TGGT1_226890 Uncharacterized protein, Toxoplasma gondii

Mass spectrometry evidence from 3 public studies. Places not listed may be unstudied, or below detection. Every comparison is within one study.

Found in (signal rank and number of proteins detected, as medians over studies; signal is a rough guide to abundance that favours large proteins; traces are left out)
• tachyzoites  #1600 of 4800 (2 studies, 1000 to 2100)

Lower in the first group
• 1% oxygen vs 21% oxygen, in parasites with wild-type TgPRO, in Toxoplasma gondii tachyzoites (RH dKU80 background) complemented with TgPRO, grown in human fibroblasts and isolated: 1.8-fold (n=3)
• 1% oxygen vs 21% oxygen, in parasites with RNA-binding-deficient TgPRO mutant, in Toxoplasma gondii tachyzoites (RH dKU80 background) complemented with TgPRO, grown in human fibroblasts and isolated: 1.8-fold (n=3)